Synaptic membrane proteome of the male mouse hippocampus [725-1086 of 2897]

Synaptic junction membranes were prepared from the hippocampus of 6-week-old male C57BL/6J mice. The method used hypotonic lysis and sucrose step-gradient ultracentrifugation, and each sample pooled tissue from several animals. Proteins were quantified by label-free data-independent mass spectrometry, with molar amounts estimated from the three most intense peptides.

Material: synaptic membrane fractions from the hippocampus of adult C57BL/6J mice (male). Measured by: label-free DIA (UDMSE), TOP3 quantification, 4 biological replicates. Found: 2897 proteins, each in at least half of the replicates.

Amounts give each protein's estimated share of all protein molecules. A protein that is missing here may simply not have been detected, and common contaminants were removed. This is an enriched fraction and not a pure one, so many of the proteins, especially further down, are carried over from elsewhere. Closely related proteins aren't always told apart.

Bcas1 (Breast carcinoma-amplified sequence 1 homolog): 0.038%; Mthfd1l (Monofunctional C1-tetrahydrofolate synthase, mitochondrial): 0.037%; Sipa1l1 (Signal-induced proliferation-associated 1-like protein 1): 0.037%; Gpi (Glucose-6-phosphate isomerase): 0.037%; Adam11 (Disintegrin and metalloproteinase domain-containing protein 11): 0.037%; Agk (Acylglycerol kinase, mitochondrial): 0.037%; Gdi2 (Rab GDP dissociation inhibitor beta): 0.037%; Sacm1l (Phosphatidylinositol-3-phosphatase SAC1): 0.037%; Arhgdia (Rho GDP-dissociation inhibitor 1): 0.037%; Grm5 (Metabotropic glutamate receptor 5): 0.037%; Rcn2 (Reticulocalbin-2): 0.037%; Kif2a (Kinesin-like protein KIF2A): 0.037%; Dnaja1 (DnaJ homolog subfamily A member 1): 0.037%; Caskin1 (Caskin-1): 0.037%; Stoml2 (Stomatin-like protein 2, mitochondrial): 0.037%; Phgdh (D-3-phosphoglycerate dehydrogenase): 0.037%; Pura (Transcriptional activator protein Pur-alpha): 0.036%; Cntnap2 (Contactin-associated protein-like 2): 0.036%.
Aldh3a2 (Aldehyde dehydrogenase family 3 member A2): 0.036%; Ctnna1 (Catenin alpha-1): 0.036%; Ndufa2 (NADH dehydrogenase [ubiquinone] 1 alpha subcomplex subunit 2): 0.036%; Gda (Guanine deaminase): 0.036%; Rpl12 (Large ribosomal subunit protein uL11): 0.036%; Marcks (Myristoylated alanine-rich C-kinase substrate): 0.036%; Ptprd (Receptor-type tyrosine-protein phosphatase delta): 0.036%; Anxa6 (Annexin A6): 0.036%; Atp8a1 (Phospholipid-transporting ATPase IA): 0.036%; Mtx1 (Metaxin-1): 0.036%; Septin9 (Septin-9): 0.036%; Cct3 (T-complex protein 1 subunit gamma): 0.036%; Nptxr (Neuronal pentraxin receptor): 0.036%; Txn (Thioredoxin): 0.036%; Emc2 (ER membrane protein complex subunit 2): 0.036%; Kiaa1671 (Uncharacterized protein KIAA1671): 0.036%; Hnrnpa2b1 (Heterogeneous nuclear ribonucleoproteins A2/B1): 0.035%; Bcl2l13 (Bcl-2-like protein 13): 0.035%.
Rimbp2 (RIMS-binding protein 2): 0.035%; Bcan (Brevican core protein): 0.035%; Cenpe (Centromere-associated protein E): 0.035%; Rpl27a (Large ribosomal subunit protein uL15): 0.035%; Otub1 (Ubiquitin thioesterase OTUB1): 0.035%; Ap2s1 (AP-2 complex subunit sigma): 0.035%; Dync1i1 (Cytoplasmic dynein 1 intermediate chain 1): 0.035%; Cacnb1 (Voltage-dependent L-type calcium channel subunit beta-1): 0.035%; Cacnb4 (Voltage-dependent L-type calcium channel subunit beta-4): 0.035%; Snd1 (Staphylococcal nuclease domain-containing protein 1): 0.035%; Slc25a46 (Mitochondrial outer membrane protein SLC25A46): 0.035%; Myo18a (Unconventional myosin-XVIIIa): 0.035%; Pygb (Glycogen phosphorylase, brain form): 0.035%; Dctn1 (Dynactin subunit 1): 0.035%; Myh1 (Myosin-1): 0.035%; Hnrnpm (Heterogeneous nuclear ribonucleoprotein M): 0.035%; Hnrnpa3 (Heterogeneous nuclear ribonucleoprotein A3): 0.035%; Rpl36a (Large ribosomal subunit protein eL42): 0.035%.
Fscn1 (Fascin): 0.034%; Scamp3 (Secretory carrier-associated membrane protein 3): 0.034%; Tmx3 (Protein disulfide-isomerase TMX3): 0.034%; Sod2 (Superoxide dismutase [Mn], mitochondrial): 0.034%; Adgrl3 (Adhesion G protein-coupled receptor L3): 0.034%; Dars1 (Aspartate--tRNA ligase, cytoplasmic): 0.034%; Rogdi (Protein rogdi homolog): 0.034%; Timm50 (Mitochondrial import inner membrane translocase subunit TIM50): 0.034%; Nrxn3 (Neurexin-3): 0.034%; Ptms (Parathymosin): 0.034%; Exog (Nuclease EXOG, mitochondrial): 0.034%; Ncald (Neurocalcin-delta): 0.034%; Cyrib (CYFIP-related Rac1 interactor B): 0.034%; Rpn2 (Dolichyl-diphosphooligosaccharide--protein glycosyltransferase subunit 2): 0.034%; Lynx1 (Ly-6/neurotoxin-like protein 1): 0.034%; Myl6 (Myosin light polypeptide 6): 0.034%; Idh2 (Isocitrate dehydrogenase [NADP], mitochondrial): 0.034%; Bpnt1 (3'(2'),5'-bisphosphate nucleotidase 1): 0.034%.
Acaa1a (3-ketoacyl-CoA thiolase A, peroxisomal): 0.033%; Ttyh3 (Protein tweety homolog 3): 0.033%; Gabrb3 (Gamma-aminobutyric acid receptor subunit beta-3): 0.033%; Efr3b (Protein EFR3 homolog B): 0.033%; Syne2 (Nesprin-2): 0.033%; Gna11 (Guanine nucleotide-binding protein subunit alpha-11): 0.033%; Crym (Ketimine reductase mu-crystallin): 0.033%; Tmem30a (Cell cycle control protein 50A): 0.033%; Nap1l1 (Nucleosome assembly protein 1-like 1): 0.033%; Ppp1cb (Serine/threonine-protein phosphatase PP1-beta catalytic subunit): 0.033%; Ociad1 (OCIA domain-containing protein 1): 0.033%; Samm50 (Sorting and assembly machinery component 50 homolog): 0.032%; Slc17a6 (Vesicular glutamate transporter 2): 0.032%; Rpl23 (Large ribosomal subunit protein uL14): 0.032%; Plxna4 (Plexin-A4): 0.032%; Dlg1 (Disks large homolog 1): 0.032%; Fasn (Fatty acid synthase): 0.032%; Epn1 (Epsin-1): 0.032%.
Hydin (Hydrocephalus-inducing protein): 0.032%; Kdm5a (Lysine-specific demethylase 5A): 0.032%; Rps2 (Small ribosomal subunit protein uS5): 0.032%; Rps19 (Small ribosomal subunit protein eS19): 0.032%; Vcan (Versican core protein): 0.032%; Endod1 (Endonuclease domain-containing 1 protein): 0.032%; Phf24 (PHD finger protein 24): 0.032%; Por (NADPH--cytochrome P450 reductase): 0.032%; Ncan (Neurocan core protein): 0.032%; Mctp1 (Multiple C2 and transmembrane domain-containing protein 1): 0.032%; Synpr (Synaptoporin): 0.032%; Cit (Citron Rho-interacting kinase): 0.032%; Rps4x (Small ribosomal subunit protein eS4): 0.032%; Abi1 (Abl interactor 1): 0.032%; Nrn1 (Neuritin): 0.032%; Cpne6 (Copine-6): 0.032%; Naca (Nascent polypeptide-associated complex subunit alpha, muscle-specific form): 0.031%; Ankrd11 (Ankyrin repeat domain-containing protein 11): 0.031%.
Nceh1 (Neutral cholesterol ester hydrolase 1): 0.031%; Ppl (Periplakin): 0.031%; Gcsh (Glycine cleavage system H protein, mitochondrial): 0.031%; Synj2bp (Synaptojanin-2-binding protein): 0.031%; Cep85 (Centrosomal protein of 85 kDa): 0.031%; Park7 (Parkinson disease protein 7 homolog): 0.031%; Scai (Protein SCAI): 0.031%; Afdn (Afadin): 0.031%; Eprs1 (Bifunctional glutamate/proline--tRNA ligase): 0.031%; Ldha (L-lactate dehydrogenase A chain): 0.031%; Rps26 (Small ribosomal subunit protein eS26): 0.031%; Dsp (Desmoplakin): 0.031%; Ppfia3 (Liprin-alpha-3): 0.031%; Bdp1 (Transcription factor TFIIIB component B'' homolog): 0.031%; Cct4 (T-complex protein 1 subunit delta): 0.031%; Ssr1 (Translocon-associated protein subunit alpha): 0.031%; Yars1 (Tyrosine--tRNA ligase, cytoplasmic): 0.031%; Atad3a (ATPase family AAA domain-containing protein 3A): 0.031%.
Clasp2 (CLIP-associating protein 2): 0.031%; Nherf1 (Na(+)/H(+) exchange regulatory cofactor NHE-RF1): 0.031%; Mroh2a (Maestro heat-like repeat-containing protein family member 2A): 0.031%; Cyp46a1 (Cholesterol 24-hydroxylase): 0.031%; Myl12b (Myosin regulatory light chain 12B): 0.031%; Hapln1 (Hyaluronan and proteoglycan link protein 1): 0.03%; Rhog (Rho-related GTP-binding protein RhoG): 0.03%; Dhrs1 (Dehydrogenase/reductase SDR family member 1): 0.03%; Opa3 (Optic atrophy 3 protein homolog): 0.03%; Lin7c (Protein lin-7 homolog C): 0.03%; Arhgap21 (Rho GTPase-activating protein 21): 0.03%; Dnah1 (Dynein axonemal heavy chain 1): 0.03%; Oxr1 (Oxidation resistance protein 1): 0.03%; Ddx17 (Probable ATP-dependent RNA helicase DDX17): 0.03%; Rps16 (Small ribosomal subunit protein uS9): 0.03%; Rps11 (Small ribosomal subunit protein uS17): 0.03%; Hmox2 (Heme oxygenase 2): 0.03%; Strn4 (Striatin-4): 0.03%.
Dhrs7 (Dehydrogenase/reductase SDR family member 7): 0.03%; Celsr2 (Cadherin EGF LAG seven-pass G-type receptor 2): 0.03%; Rps3 (Small ribosomal subunit protein uS3): 0.03%; Glg1 (Golgi apparatus protein 1): 0.03%; Acaca (Acetyl-CoA carboxylase 1): 0.03%; Iqsec3 (IQ motif and SEC7 domain-containing protein 3): 0.03%; Pgam5 (Serine/threonine-protein phosphatase PGAM5, mitochondrial): 0.03%; Ctsd (Cathepsin D): 0.03%; Ccny (Cyclin-Y): 0.03%; Hk3 (Hexokinase-3): 0.03%; Calu (Calumenin): 0.03%; Stx7 (Syntaxin-7): 0.03%; Unc13a (Protein unc-13 homolog A): 0.03%; Hycc2 (Hyccin 2): 0.03%; Pcsk1n (ProSAAS): 0.029%; Mcat (Malonyl-CoA-acyl carrier protein transacylase, mitochondrial): 0.029%; Acot7 (Cytosolic acyl coenzyme A thioester hydrolase): 0.029%; Abr (Active breakpoint cluster region-related protein): 0.029%.
Eef1g (Elongation factor 1-gamma): 0.029%; Tmem35a (Novel acetylcholine receptor chaperone): 0.029%; Rpl37a (Large ribosomal subunit protein eL43): 0.029%; Gsk3a (Glycogen synthase kinase-3 alpha): 0.029%; Sccpdh (Saccharopine dehydrogenase-like oxidoreductase): 0.029%; Tnik (Traf2 and NCK-interacting protein kinase): 0.029%; Hadhb (Trifunctional enzyme subunit beta, mitochondrial): 0.029%; Grpel1 (GrpE protein homolog 1, mitochondrial): 0.029%; Sez6l2 (Seizure 6-like protein 2): 0.029%; Fam177a1 (Protein FAM177A1): 0.029%; Kras (GTPase KRas): 0.029%; Emd (Emerin): 0.029%; Rpl31 (Large ribosomal subunit protein eL31): 0.029%; Apoe (Apolipoprotein E): 0.029%; Rps14 (Small ribosomal subunit protein uS11): 0.029%; Arl8a (ADP-ribosylation factor-like protein 8A): 0.029%; Rpl17 (Large ribosomal subunit protein uL22): 0.029%; Ppp1ca (Serine/threonine-protein phosphatase PP1-alpha catalytic subunit): 0.029%.
Atg2b (Autophagy-related protein 2 homolog B): 0.029%; Scn1b (Sodium channel regulatory subunit beta-1): 0.029%; Rab6a (Ras-related protein Rab-6A): 0.029%; Dnah5 (Dynein axonemal heavy chain 5): 0.029%; Coq9 (Ubiquinone biosynthesis protein COQ9, mitochondrial): 0.028%; Mapk1 (Mitogen-activated protein kinase 1): 0.028%; Hspe1 (10 kDa heat shock protein, mitochondrial): 0.028%; Hnrnpa1 (Heterogeneous nuclear ribonucleoprotein A1): 0.028%; Tpt1 (Translationally-controlled tumor protein): 0.028%; Elmo2 (Engulfment and cell motility protein 2): 0.028%; Acly (ATP-citrate synthase): 0.028%; Ganab (Neutral alpha-glucosidase AB): 0.028%; Wdfy3 (WD repeat and FYVE domain-containing protein 3): 0.028%; Hsd17b10 (3-hydroxyacyl-CoA dehydrogenase type-2): 0.028%; Vps35 (Vacuolar protein sorting-associated protein 35): 0.028%; Hsbp1 (Heat shock factor-binding protein 1): 0.028%; Arfgap2 (ADP-ribosylation factor GTPase-activating protein 2): 0.028%; Stxbp5 (Syntaxin-binding protein 5): 0.028%.
Sorbs1 (Sorbin and SH3 domain-containing protein 1): 0.028%; Erc1 (ELKS/Rab6-interacting/CAST family member 1): 0.028%; Nf1 (Neurofibromin): 0.028%; Dnah2 (Dynein axonemal heavy chain 2): 0.028%; S1pr1 (Sphingosine 1-phosphate receptor 1): 0.028%; Atp6v1e2 (V-type proton ATPase subunit E 2): 0.028%; Myh6 (Myosin-6): 0.028%; Septin2 (Septin-2): 0.028%; Ndufab1 (Acyl carrier protein, mitochondrial): 0.028%; Micu1 (Calcium uptake protein 1, mitochondrial): 0.028%; Cep290 (Centrosomal protein of 290 kDa): 0.028%; Nipsnap3b (Protein NipSnap homolog 3B): 0.027%; Rpl10a (Large ribosomal subunit protein uL1): 0.027%; Akr1a1 (Aldo-keto reductase family 1 member A1): 0.027%; Pgrmc1 (Membrane-associated progesterone receptor component 1): 0.027%; Eif4a1 (Eukaryotic initiation factor 4A-I): 0.027%; Tiprl (TIP41-like protein): 0.027%; Shisa9 (Protein shisa-9): 0.027%.
Cyb5r3 (NADH-cytochrome b5 reductase 3): 0.027%; Cdk5 (Cyclin-dependent kinase 5): 0.027%; Tfam (Transcription factor A, mitochondrial): 0.027%; Rab5b (Ras-related protein Rab-5B): 0.027%; Tmem163 (Transmembrane protein 163): 0.027%; Rpl13 (Large ribosomal subunit protein eL13): 0.027%; Nipsnap1 (Protein NipSnap homolog 1): 0.027%; Tmod1 (Tropomodulin-1): 0.027%; Cacng3 (Voltage-dependent calcium channel gamma-3 subunit): 0.027%; Gabrb2 (Gamma-aminobutyric acid receptor subunit beta-2): 0.027%; Rab2b (Ras-related protein Rab-2B): 0.027%; Clptm1 (Putative lipid scramblase CLPTM1): 0.027%; Pip4k2b (Phosphatidylinositol 5-phosphate 4-kinase type-2 beta): 0.027%; Rmdn3 (Regulator of microtubule dynamics protein 3): 0.027%; Timm8a1 (Mitochondrial import inner membrane translocase subunit Tim8 A): 0.027%; Phyhip (Phytanoyl-CoA hydroxylase-interacting protein): 0.027%; Grm2 (Metabotropic glutamate receptor 2): 0.027%; Pak2 (Serine/threonine-protein kinase PAK 2): 0.027%.
Ahcyl2 (Putative adenosylhomocysteinase 3): 0.027%; Prodh (Proline dehydrogenase 1, mitochondrial): 0.027%; Cttnbp2 (Cortactin-binding protein 2): 0.027%; Ppp2r5e (Serine/threonine-protein phosphatase 2A 56 kDa regulatory subunit epsilon isoform): 0.027%; Itpr3 (Inositol 1,4,5-trisphosphate-gated calcium channel ITPR3): 0.027%; Arhgap32 (Rho GTPase-activating protein 32): 0.027%; Mtnd5 (NADH-ubiquinone oxidoreductase chain 5): 0.027%; Ildr2 (Immunoglobulin-like domain-containing receptor 2): 0.027%; Prkacb (cAMP-dependent protein kinase catalytic subunit beta): 0.027%; Gpd1l (Glycerol-3-phosphate dehydrogenase 1-like protein): 0.027%; Grm7 (Metabotropic glutamate receptor 7): 0.026%; Ttc7b (Tetratricopeptide repeat protein 7B): 0.026%; Ddx1 (ATP-dependent RNA helicase DDX1): 0.026%; Slc6a11 (Sodium- and chloride-dependent GABA transporter 3): 0.026%; Stmn1 (Stathmin): 0.026%; Lama1 (Laminin subunit alpha-1): 0.026%; H2bc1 (Histone H2B type 1-A): 0.026%; Gcc2 (GRIP and coiled-coil domain-containing protein 2): 0.026%.
Mtfr1l (Mitochondrial fission regulator 1-like): 0.026%; Cux1 (Homeobox protein cut-like 1): 0.026%; Acsl3 (Fatty acid CoA ligase Acsl3): 0.026%; Ezr (Ezrin): 0.026%; Clu (Clusterin): 0.026%; Cacna2d3 (Voltage-dependent calcium channel subunit alpha-2/delta-3): 0.026%; Acsbg1 (Long-chain-fatty-acid--CoA ligase ACSBG1): 0.026%; Cadps (Calcium-dependent secretion activator 1): 0.026%; Adgrb2 (Adhesion G protein-coupled receptor B2): 0.026%; Gabbr1 (Gamma-aminobutyric acid type B receptor subunit 1): 0.026%; Abhd6 (Monoacylglycerol lipase ABHD6): 0.026%; Rap1gap (Rap1 GTPase-activating protein 1): 0.026%; Nebl (LIM zinc-binding domain-containing Nebulette): 0.026%; Gabra3 (Gamma-aminobutyric acid receptor subunit alpha-3): 0.026%; Cdh10 (Cadherin-10): 0.026%; Rpl10 (Large ribosomal subunit protein uL16): 0.026%; Hspa2 (Heat shock-related 70 kDa protein 2): 0.026%; Acot9 (Acyl-coenzyme A thioesterase 9, mitochondrial): 0.026%.
Slc38a3 (Sodium-coupled neutral amino acid transporter 3): 0.026%; Hnrnph1 (Heterogeneous nuclear ribonucleoprotein H): 0.026%; Hnrnpd (Heterogeneous nuclear ribonucleoprotein D0): 0.026%; Purb (Transcriptional regulator protein Pur-beta): 0.026%; Cnbp (CCHC-type zinc finger nucleic acid binding protein): 0.026%; Spta1 (Spectrin alpha chain, erythrocytic 1): 0.026%; Hcn1 (Potassium/sodium hyperpolarization-activated cyclic nucleotide-gated channel 1): 0.026%; Cap2 (Adenylyl cyclase-associated protein 2): 0.026%; Gna13 (Guanine nucleotide-binding protein subunit alpha-13): 0.026%; Chmp4b (Charged multivesicular body protein 4b): 0.026%; Actg1 (Actin, cytoplasmic 2): 0.026%, seen in 2 of 4; Pfkl (ATP-dependent 6-phosphofructokinase, liver type): 0.026%; Eef1b (Elongation factor 1-beta): 0.026%; Dnm3 (Dynamin-3): 0.026%; Madd (MAP kinase-activating death domain protein): 0.026%; Sbf1 (Myotubularin-related protein 5): 0.025%; Lnpk (Endoplasmic reticulum junction formation protein lunapark): 0.025%; Hccs (Holocytochrome c-type synthase): 0.025%.
Ktn1 (Kinectin): 0.025%; Slc25a23 (Mitochondrial adenyl nucleotide antiporter SLC25A23): 0.025%; Fus (RNA-binding protein FUS): 0.025%; Cox6b1 (Cytochrome c oxidase subunit 6B1): 0.025%; Cdh13 (Cadherin-13): 0.025%; Hagh (Hydroxyacylglutathione hydrolase, mitochondrial): 0.025%; Dnajc6 (Auxilin): 0.025%; Elfn2 (Protein phosphatase 1 regulatory subunit 29): 0.025%; Vcl (Vinculin): 0.025%; E0CYV9 (Uncharacterized protein C4orf54 homolog): 0.025%; Arhgef7 (Rho guanine nucleotide exchange factor 7): 0.025%; Cct5 (T-complex protein 1 subunit epsilon): 0.025%; Abtb3 (Ankyrin repeat- and BTB/POZ domain-containing protein 3): 0.025%; Hsdl1 (Inactive hydroxysteroid dehydrogenase-like protein 1): 0.025%; Rpl6 (Large ribosomal subunit protein eL6): 0.025%; Camsap1 (Calmodulin-regulated spectrin-associated protein 1): 0.025%; Rpl21 (Large ribosomal subunit protein eL21): 0.025%; Rpl11 (Large ribosomal subunit protein uL5): 0.025%.
Ugp2 (UTP--glucose-1-phosphate uridylyltransferase): 0.025%; Ehd3 (EH domain-containing protein 3): 0.025%; Clmn (Calmin): 0.025%; Aldh18a1 (Delta-1-pyrroline-5-carboxylate synthase): 0.025%; Ermn (Ermin): 0.025%; Trio (Triple functional domain protein): 0.025%; Ppp3cb (Serine/threonine-protein phosphatase 2B catalytic subunit beta isoform): 0.025%; Prkcsh (Glucosidase 2 subunit beta): 0.025%; Tanc2 (Protein TANC2): 0.025%; Kntc1 (Kinetochore-associated protein 1): 0.025%; Ak5 (Adenylate kinase isoenzyme 5): 0.025%; Smchd1 (Structural maintenance of chromosomes flexible hinge domain-containing protein 1): 0.024%, seen in 2 of 4; Arhgap39 (Rho GTPase-activating protein 39): 0.024%; Tmx4 (Thioredoxin-related transmembrane protein 4): 0.024%; Kcnip4 (Kv channel-interacting protein 4): 0.024%; Itpr2 (Inositol 1,4,5-trisphosphate-gated calcium channel ITPR2): 0.024%; Hsd17b12 (Very-long-chain 3-oxoacyl-CoA reductase): 0.024%; H1-4 (Histone H1.4): 0.024%.
G3bp2 (Ras GTPase-activating protein-binding protein 2): 0.024%; Lyst (Lysosomal-trafficking regulator): 0.024%; Ccdc177 (Coiled-coil domain-containing protein 177): 0.024%; Cds2 (Phosphatidate cytidylyltransferase 2): 0.024%; Dmd (Dystrophin): 0.024%; Cacng2 (Voltage-dependent calcium channel gamma-2 subunit): 0.024%; Scrn1 (Secernin-1): 0.024%; Prkce (Protein kinase C epsilon type): 0.024%; Mark2 (Serine/threonine-protein kinase MARK2): 0.024%; Ptk2b (Protein-tyrosine kinase 2-beta): 0.024%; Mia2 (Melanoma inhibitory activity protein 2): 0.023%; Ap3d1 (AP-3 complex subunit delta-1): 0.023%; Dnajb11 (DnaJ homolog subfamily B member 11): 0.023%; Cnr1 (Cannabinoid receptor 1): 0.023%; Cplane1 (Ciliogenesis and planar polarity effector 1): 0.023%; Rpl24 (Large ribosomal subunit protein eL24): 0.023%; Vps13b (Intermembrane lipid transfer protein VPS13B): 0.023%; Arl6ip5 (PRA1 family protein 3): 0.023%.
Hsd17b4 (Peroxisomal multifunctional enzyme type 2): 0.023%; Hpcal4 (Hippocalcin-like protein 4): 0.023%; Mink1 (Misshapen-like kinase 1): 0.023%; Kiaa1549 (UPF0606 protein KIAA1549): 0.023%; Faf2 (FAS-associated factor 2): 0.023%; Tom1l2 (TOM1-like protein 2): 0.023%; Erp44 (Endoplasmic reticulum resident protein 44): 0.023%; Usp5 (Ubiquitin carboxyl-terminal hydrolase 5): 0.023%; Srprb (Signal recognition particle receptor subunit beta): 0.023%; Inpp4a (Inositol polyphosphate-4-phosphatase type I A): 0.023%; Hacd3 (Very-long-chain (3R)-3-hydroxyacyl-CoA dehydratase 3): 0.023%; Nap1l4 (Nucleosome assembly protein 1-like 4): 0.023%; Cacnb3 (Voltage-dependent L-type calcium channel subunit beta-3): 0.023%; Ctsb (Cathepsin B): 0.023%; Akap7 (A-kinase anchor protein 7 isoform gamma): 0.023%; Ptprf (Receptor-type tyrosine-protein phosphatase F): 0.023%; Pafah1b1 (Platelet-activating factor acetylhydrolase IB subunit beta): 0.023%; Cplx2 (Complexin-2): 0.023%.
Mccc2 (Methylcrotonoyl-CoA carboxylase beta chain, mitochondrial): 0.023%; Pitpna (Phosphatidylinositol transfer protein alpha isoform): 0.023%.